== Diclofenac added to interleukin-6 in human HepG2 hepatoma cells ==

HepG2 hepatoma cells were treated for 6 h with interleukin-6 (IL-6) plus diclofenac (DCF) and compared with IL-6 alone. IL-6 induces acute-phase proteins through STAT3; diclofenac is a non-steroidal anti-inflammatory drug that inhibits cyclooxygenases and is known to cause liver injury in some patients.

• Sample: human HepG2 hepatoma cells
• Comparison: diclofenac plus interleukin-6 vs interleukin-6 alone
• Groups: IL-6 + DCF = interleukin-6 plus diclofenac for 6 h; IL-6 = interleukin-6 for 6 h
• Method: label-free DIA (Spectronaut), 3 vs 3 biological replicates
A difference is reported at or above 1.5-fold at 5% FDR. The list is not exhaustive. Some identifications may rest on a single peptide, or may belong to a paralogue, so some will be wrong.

Of 7634 proteins tested, 39 were higher and 201 lower in “IL-6 + DCF” than in “IL-6”.

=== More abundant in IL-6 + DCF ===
Symbol	Name	Fold change	Same direction in
GDF15	Growth/differentiation factor 15	14×	3/3
TRIB3	Tribbles homolog 3	9.9×	3/3
JUN	Transcription factor Jun	7.1×	3/3
XBP1	X-box-binding protein 1	6.9×	3/3
CEBPB	CCAAT/enhancer-binding protein beta	4.9×	3/3
IFRD1	Interferon-related developmental regulator 1	3.6×	3/3
UBE3B	Ubiquitin-protein ligase E3B	3.3×	3/3
MYC	Myc proto-oncogene protein	3.2×	3/3
BAIAP2L2	BAR/IMD domain-containing adapter protein 2-like 2	3.2×	3/3
FOSL2	Fos-related antigen 2	3×	3/3
NFIL3	Nuclear factor interleukin-3-regulated protein	2.5×	3/3
INHBE	Inhibin beta E chain	2.5×	3/3
SQSTM1	Sequestosome-1	2.4×	3/3
ZFP36L1	mRNA decay activator protein ZFP36L1	2.4×	3/3
TUBE1	Tubulin epsilon chain	2.2×	3/3
LDHB	L-lactate dehydrogenase B chain	2.2×	3/3
GPCPD1	Glycerophosphocholine phosphodiesterase GPCPD1	2.1×	3/3
ATF6	Cyclic AMP-dependent transcription factor ATF-6 alpha	2.1×	3/3
STC2	Stanniocalcin-2	2.1×	3/3
SLC25A25	Mitochondrial adenyl nucleotide antiporter SLC25A25	2.1×	3/3
HMGCR	3-hydroxy-3-methylglutaryl-coenzyme A reductase	2×	3/3
ZFP36L2	mRNA decay activator protein ZFP36L2	2×	3/3
PCK1	Phosphoenolpyruvate carboxykinase, cytosolic [GTP]	1.9×	3/3
HERPUD1	Homocysteine-responsive endoplasmic reticulum-resident ubiquitin-like domain member 1 protein	1.8×	3/3
MCL1	Induced myeloid leukemia cell differentiation protein Mcl-1	1.8×	3/3
JUNB	Transcription factor JunB	1.8×	3/3
MAFF	Transcription factor MafF	1.7×	3/3
SERPINE1	Plasminogen activator inhibitor 1	1.7×	3/3
H1-10	Histone H1.10	1.7×	3/3
JUND	Transcription factor JunD	1.7×	3/3
GK2	Glycerol kinase 2	1.7×	3/3
CEBPD	CCAAT/enhancer-binding protein delta	1.7×	3/3
NAB2	NGFI-A-binding protein 2	1.7×	3/3
PET117	Protein PET117 homolog, mitochondrial	1.6×	3/3
CBX4	E3 SUMO-protein ligase CBX4	1.6×	3/3
FPGT	Fucose-1-phosphate guanylyltransferase	1.5×	3/3
SESN2	Sestrin-2	1.5×	3/3

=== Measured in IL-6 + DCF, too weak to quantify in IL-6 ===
Symbol	Name	Replicates detected
IER3	Radiation-inducible immediate-early gene IEX-1	3/3
NUPR1	Nuclear protein 1	3/3

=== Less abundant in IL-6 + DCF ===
Symbol	Name	Fold change	Same direction in
SLC35D2	Nucleotide sugar transporter SLC35D2	13×	3/3
CYBA	Cytochrome b-245 light chain	13×	3/3
UBD	Ubiquitin D	8.2×	3/3
USP18	Ubl carboxyl-terminal hydrolase 18	5.1×	3/3
COL2A1	Collagen alpha-1(II) chain	4.7×	3/3
ORM1	Alpha-1-acid glycoprotein 1	4.5×	3/3
BNIP3	BCL2/adenovirus E1B 19 kDa protein-interacting protein 3	4.3×	3/3
SLC13A3	Na(+)/dicarboxylate cotransporter 3	4×	3/3
SLC35E1	Solute carrier family 35 member E1	3.7×	3/3
SH3BP5L	SH3 domain-binding protein 5-like	3.4×	3/3
DUSP6	Dual specificity protein phosphatase 6	3.3×	3/3
COCH	Cochlin	3.3×	3/3
NCKAP5L	Nck-associated protein 5-like	3.1×	3/3
VWA1	von Willebrand factor A domain-containing protein 1	3.1×	3/3
SARAF	Store-operated calcium entry-associated regulatory factor	3.1×	3/3
LIME1	Lck-interacting transmembrane adapter 1	3×	3/3
SNX10	Sorting nexin-10	2.9×	2/2
CAVIN1	Caveolae-associated protein 1	2.9×	3/3
CNK3/IPCEF1/CNKSR3	CNK3/IPCEF1 fusion protein	2.9×	3/3
CIDEB	Lipid transferase CIDEB	2.9×	3/3
MATN3	Matrilin-3	2.8×	3/3
LRP4	Low-density lipoprotein receptor-related protein 4	2.8×	2/2
C1orf115	Required for drug-induced death protein 1	2.7×	2/2
MRFAP1L2	MORF4 family associated protein 1 like 2	2.7×	3/3
SLC25A46	Mitochondrial outer membrane protein SLC25A46	2.7×	3/3
BCL6	B-cell lymphoma 6 protein	2.7×	3/3
HHEX	Hematopoietically-expressed homeobox protein HHEX	2.7×	3/3
FADS1	Acyl-CoA (8-3)-desaturase	2.6×	3/3
PTTG1/PTTG2	Securin	2.6×	3/3
ELL2	RNA polymerase II elongation factor ELL2	2.6×	3/3
GRN	Progranulin	2.6×	3/3
PLCXD1	PI-PLC X domain-containing protein 1	2.6×	3/3
SAPCD2	Suppressor APC domain-containing protein 2	2.6×	3/3
KLHL7	Kelch-like protein 7	2.5×	3/3
TSPYL4	Testis-specific Y-encoded-like protein 4	2.5×	3/3
PJA2	E3 ubiquitin-protein ligase Praja-2	2.5×	3/3
PHLDA3	Pleckstrin homology-like domain family A member 3	2.5×	3/3
PTPRF	Receptor-type tyrosine-protein phosphatase F	2.4×	3/3
CYP8B1	7-alpha-hydroxycholest-4-en-3-one 12-alpha-hydroxylase	2.4×	2/2
MRFAP1	MORF4 family-associated protein 1	2.4×	3/3
FN1	Fibronectin	2.4×	3/3
CHCHD2	Coiled-coil-helix-coiled-coil-helix domain-containing protein 2	2.4×	3/3
SCD	Stearoyl-CoA desaturase	2.4×	3/3
CD7	T-cell antigen CD7	2.4×	3/3
MINDY1	Ubiquitin carboxyl-terminal hydrolase MINDY-1	2.4×	3/3
SMOC1	SPARC-related modular calcium-binding protein 1	2.4×	3/3
LGR5	Leucine-rich repeat-containing G-protein coupled receptor 5	2.4×	3/3
KLF3	Krueppel-like factor 3	2.4×	3/3
RABAC1	Prenylated Rab acceptor protein 1	2.4×	3/3
PCLAF	PCNA-associated factor	2.4×	3/3
RBIS	Ribosomal biogenesis factor	2.3×	3/3
CDK4	Cyclin-dependent kinase 4	2.3×	3/3
RARRES2	Retinoic acid receptor responder protein 2	2.3×	3/3
SERPINI1	Neuroserpin	2.3×	3/3
ALG8	Dolichyl pyrophosphate Glc1Man9GlcNAc2 alpha-1,3-glucosyltransferase	2.3×	2/2
GM2A	Ganglioside GM2 activator	2.2×	3/3
SERPINA5	Plasma serine protease inhibitor	2.2×	3/3
ENC1	Ectoderm-neural cortex protein 1	2.2×	3/3
UBE2C	Ubiquitin-conjugating enzyme E2 C	2.2×	3/3
CDC20	Cell division cycle protein 20 homolog	2.2×	3/3
RB1CC1	RB1-inducible coiled-coil protein 1	2.2×	2/2
FBLN1	Fibulin-1	2.2×	3/3
PHYH	Phytanoyl-CoA dioxygenase, peroxisomal	2.2×	3/3
SLC7A2	Cationic amino acid transporter 2	2.2×	3/3
NPNT	Nephronectin	2.1×	3/3
CARD10	Caspase recruitment domain-containing protein 10	2.1×	3/3
PRR11	Proline-rich protein 11	2.1×	3/3
TTC21B	Tetratricopeptide repeat protein 21B	2.1×	3/3
ERF	ETS domain-containing transcription factor ERF	2.1×	3/3
TOR4A	Torsin-4A	2.1×	3/3
CKS2	Cyclin-dependent kinases regulatory subunit 2	2.1×	3/3
HSPG2	Basement membrane-specific heparan sulfate proteoglycan core protein	2.1×	3/3
GATA6	Transcription factor GATA-6	2.1×	3/3
KLB	Beta-klotho	2.1×	3/3
RHBDD2	Rhomboid domain-containing protein 2	2.1×	3/3
C3	Complement C3	2.1×	3/3
TRPC4AP	Short transient receptor potential channel 4-associated protein	2×	3/3
SERPINA4	Kallistatin	2×	3/3
ERBB3	Receptor tyrosine-protein kinase erbB-3	2×	3/3
SERF2	Small EDRK-rich factor 2	2×	3/3
FANCD2	Fanconi anemia group D2 protein	2×	3/3
MDK	Midkine	2×	3/3
PCSK9	Proprotein convertase subtilisin/kexin type 9	2×	3/3
RFX7	DNA-binding protein RFX7	2×	3/3
SPPL2B	Signal peptide peptidase-like 2B	1.9×	3/3
TGFBR3	Transforming growth factor beta receptor type 3	1.9×	3/3
XRCC4	DNA repair protein XRCC4	1.9×	3/3
WEE1	Wee1-like protein kinase	1.9×	3/3
TNRC18	Trinucleotide repeat-containing gene 18 protein	1.9×	3/3
FADS2	Acyl-CoA 6-desaturase	1.9×	3/3
TRIM26	Tripartite motif-containing protein 26	1.9×	3/3
IGDCC3	Immunoglobulin superfamily DCC subclass member 3	1.9×	2/2
SVBP	Small vasohibin-binding protein	1.9×	3/3
CHPT1	Cholinephosphotransferase 1	1.9×	3/3
FILIP1L	Filamin A-interacting protein 1-like	1.9×	3/3
KCTD5	BTB/POZ domain-containing protein KCTD5	1.9×	3/3
ZMAT3	Zinc finger matrin-type protein 3	1.9×	3/3
MMP15	Matrix metalloproteinase-15	1.9×	3/3
ENDOG	Endonuclease G, mitochondrial	1.9×	3/3
SDC4	Syndecan-4	1.9×	3/3
TRAF7	E3 ubiquitin-protein ligase TRAF7	1.9×	3/3
LGALS2	Galectin-2	1.8×	3/3
PTPRS	Receptor-type tyrosine-protein phosphatase S	1.8×	3/3
SERPINA3	Alpha-1-antichymotrypsin	1.8×	3/3
DCDC2	Doublecortin domain-containing protein 2	1.8×	3/3
TYMS	Thymidylate synthase	1.8×	3/3
PEDS1	Plasmanylethanolamine desaturase 1	1.8×	3/3
OAS1	2'-5'-oligoadenylate synthase 1	1.8×	3/3
CCN2	CCN family member 2	1.8×	3/3
JAK1	Tyrosine-protein kinase JAK1	1.8×	3/3
DLK1	Protein delta homolog 1	1.8×	3/3
GJB1	Gap junction beta-1 protein	1.8×	3/3
COL18A1	Collagen alpha-1(XVIII) chain	1.8×	3/3
APP	Amyloid-beta precursor protein	1.8×	3/3
PTOV1	Prostate tumor-overexpressed gene 1 protein	1.8×	3/3
FGFR1	Fibroblast growth factor receptor 1	1.8×	3/3
PHLPP1	PH domain leucine-rich repeat-containing protein phosphatase 1	1.8×	3/3
FGFR4	Fibroblast growth factor receptor 4	1.8×	3/3
NCOA4	Nuclear receptor coactivator 4	1.8×	3/3
GGCX	Vitamin K-dependent gamma-carboxylase	1.8×	3/3
PARP4	Protein mono-ADP-ribosyltransferase PARP4	1.8×	3/3
SLC39A10	Zinc transporter ZIP10	1.8×	3/3
FAM3B	Protein FAM3B	1.8×	3/3
HLF	Hepatic leukemia factor	1.8×	3/3
NKD1	Protein naked cuticle homolog 1	1.8×	3/3
NEO1	Neogenin	1.8×	3/3
GPBP1	Vasculin	1.8×	3/3
UBL5	Ubiquitin-like protein 5	1.8×	3/3
VASN	Vasorin	1.7×	3/3
BUB1	Mitotic checkpoint serine/threonine-protein kinase BUB1	1.7×	3/3
TFPI	Tissue factor pathway inhibitor	1.7×	3/3
PROSER2	Proline and serine-rich protein 2	1.7×	3/3
SERPINF1	Pigment epithelium-derived factor	1.7×	3/3
CHCHD1	Small ribosomal subunit protein mS37	1.7×	3/3
GPC3	Glypican-3	1.7×	3/3
SESN1	Sestrin-1	1.7×	3/3
LAMA5	Laminin subunit alpha-5	1.7×	3/3
SREBF2	Sterol regulatory element-binding protein 2	1.7×	3/3
CP	Ceruloplasmin	1.7×	3/3
MORF4L1	Mortality factor 4-like protein 1	1.7×	3/3
LMF2	Lipase maturation factor 2	1.7×	3/3
FGFRL1	Fibroblast growth factor receptor-like 1	1.7×	3/3
NUDT4B	Diphosphoinositol polyphosphate phosphohydrolase NUDT4B	1.7×	3/3
AGT	Angiotensinogen	1.7×	3/3
PKN3	Serine/threonine-protein kinase N3	1.7×	3/3
RNF170	E3 ubiquitin-protein ligase RNF170	1.7×	3/3
NID1	Nidogen-1	1.7×	3/3
HPN	Serine protease hepsin	1.7×	3/3
CTNNAL1	Alpha-catulin	1.7×	3/3
CYP51A1	Lanosterol 14-alpha demethylase	1.7×	3/3
GHITM	Growth hormone-inducible transmembrane protein	1.7×	3/3
PRDM2	PR domain zinc finger protein 2	1.7×	3/3
PDCD4	Programmed cell death protein 4	1.7×	3/3
RELN	Reelin	1.7×	3/3
USP1	Ubiquitin carboxyl-terminal hydrolase 1	1.7×	3/3
USP27X	Ubiquitin carboxyl-terminal hydrolase 27	1.6×	3/3
ALAS1	5-aminolevulinate synthase, non-specific, mitochondrial	1.6×	3/3
STXBP4	Syntaxin-binding protein 4	1.6×	3/3
SETX	Probable helicase senataxin	1.6×	3/3
AGRN	Agrin	1.6×	3/3
PGC	Gastricsin	1.6×	3/3
MTFR2	Mitochondrial fission regulator 2	1.6×	3/3
LYZ	Lysozyme C	1.6×	3/3
SEMA6B	Semaphorin-6B	1.6×	3/3
GRB7	Growth factor receptor-bound protein 7	1.6×	3/3
SOX12	Transcription factor SOX-12	1.6×	3/3
SEC14L1	SEC14-like protein 1	1.6×	3/3
LAMC1	Laminin subunit gamma-1	1.6×	3/3
ZFYVE21	Zinc finger FYVE domain-containing protein 21	1.6×	3/3
TSPYL1	Testis-specific Y-encoded-like protein 1	1.6×	3/3
OBSL1	Obscurin-like protein 1	1.6×	3/3
SNX17	Sorting nexin-17	1.6×	3/3
MTG2	Mitochondrial ribosome-associated GTPase 2	1.6×	3/3
ALG10/ALG10B	Dol-P-Glc:Glc(2)Man(9)GlcNAc(2)-PP-Dol alpha-1,2-glucosyltransferase	1.6×	3/3
EFNA1	Ephrin-A1	1.6×	3/3
TIMP3	Metalloproteinase inhibitor 3	1.6×	3/3
GPC1	Glypican-1	1.6×	3/3
PMM1	Phosphomannomutase 1	1.6×	3/3
NHSL3	NHS-like protein 3	1.6×	3/3
ITM2C	Integral membrane protein 2C	1.6×	3/3
DSG2	Desmoglein-2	1.6×	3/3
DSP	Desmoplakin	1.6×	3/3
TIMM17A	Mitochondrial import inner membrane translocase subunit Tim17-A	1.6×	3/3
TECPR2	Tectonin beta-propeller repeat-containing protein 2	1.6×	3/3
FANCI	Fanconi anemia group I protein	1.6×	3/3
PLK1	Serine/threonine-protein kinase PLK1	1.5×	3/3
SLC30A6	Zinc transporter 6	1.5×	3/3
TGFBR2	TGF-beta receptor type-2	1.5×	3/3
TPRN	Taperin	1.5×	3/3
PRNP	Major prion protein	1.5×	3/3
TMEM30A	Cell cycle control protein 50A	1.5×	3/3
SULF2	Extracellular sulfatase Sulf-2	1.5×	3/3
SH2B1	SH2B adapter protein 1	1.5×	3/3
CTNNA1	Catenin alpha-1	1.5×	3/3
APOE	Apolipoprotein E	1.5×	3/3
MRPS21	Small ribosomal subunit protein bS21m	1.5×	3/3
SLC6A14	Sodium- and chloride-dependent neutral and basic amino acid transporter B(0+)	1.5×	3/3
DNAJB6	DnaJ homolog subfamily B member 6	1.5×	3/3
MRPL37	Large ribosomal subunit protein mL37	1.5×	3/3
EEF2K	Eukaryotic elongation factor 2 kinase	1.5×	3/3
FAM83D	Protein FAM83D	1.5×	3/3

Diclofenac raised proteins of the endoplasmic reticulum stress and integrated stress responses, including TRIB3, XBP1, ATF6, HERPUD1 and SESN2, together with GDF15 and JUN. The acute-phase protein alpha-1-acid glycoprotein (ORM1) was lower with the drug.